Cytoplasmic proteome changes in human BEAS-2B bronchial cells after 24 h urban particulate matter

Human BEAS-2B bronchial epithelial cells were exposed for 24 hours to a standard urban particulate matter reference material (NIST SRM 1648a) or to medium alone, and their cytoplasmic extracts were compared. Urban dust carries polycyclic aromatic hydrocarbons that activate the aryl hydrocarbon receptor, and metals that generate reactive oxygen species. The study was interested in whether stress moves the RNA-modifying enzyme PUS7 into the cytoplasm and so reshapes protein output.

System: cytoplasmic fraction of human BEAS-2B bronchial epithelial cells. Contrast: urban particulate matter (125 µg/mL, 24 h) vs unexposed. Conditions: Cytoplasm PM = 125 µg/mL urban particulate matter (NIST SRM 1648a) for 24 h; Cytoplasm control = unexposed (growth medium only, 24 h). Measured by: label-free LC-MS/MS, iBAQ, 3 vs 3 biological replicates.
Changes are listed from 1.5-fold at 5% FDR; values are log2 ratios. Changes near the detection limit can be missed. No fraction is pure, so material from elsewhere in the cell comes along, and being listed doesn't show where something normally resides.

Of 3586 proteins compared, 14 were higher and 5 lower in “Cytoplasm PM” than in “Cytoplasm control”.

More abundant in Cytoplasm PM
Gene name,Name,Log2 ratio
CYP1B1,Cytochrome P450 1B1,+5.2
ASNS,Asparagine synthetase [glutamine-hydrolyzing],+4.4
GOLPH3L,Golgi phosphoprotein 3-like,+2.5
H1-2,Histone H1.2,+2.2
LSM3,U6 snRNA-associated Sm-like protein LSm3,+2.0
PSAT1,Phosphoserine aminotransferase,+2.0
ETHE1,"Persulfide dioxygenase ETHE1, mitochondrial",+1.8
GCLC,Glutamate--cysteine ligase catalytic subunit,+1.6
SQSTM1,Sequestosome-1,+1.5
TXNRD1,"Thioredoxin reductase 1, cytoplasmic",+1.1
SLC7A5,Large neutral amino acids transporter small subunit 1,+1.1
SLC3A2,Amino acid transporter heavy chain SLC3A2,+1.0
GARS1,Glycine--tRNA ligase,+0.9
YARS1,"Tyrosine--tRNA ligase, cytoplasmic",+0.9

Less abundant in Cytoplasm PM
Symbol,Name,Log2 ratio
RB1,Retinoblastoma-associated protein,-4.4
CD99,CD99 antigen,-3.7
TGFBR2,TGF-beta receptor type-2,-2.9
TRAPPC4,Trafficking protein particle complex subunit 4,-2.2
FADS2,Acyl-CoA 6-desaturase,-1.7

The largest rise is in CYP1B1, a classic aryl hydrocarbon receptor target induced by polycyclic aromatic hydrocarbons. Several other proteins that rise belong to the amino-acid stress (ATF4) program: ASNS, PSAT1, the SLC7A5/SLC3A2 transporter and the tRNA synthetases GARS1 and YARS1. NRF2-driven antioxidant proteins also rise (GCLC, TXNRD1, SQSTM1), while very large decreases in low-abundance proteins such as RB1 may partly reflect the detection limit.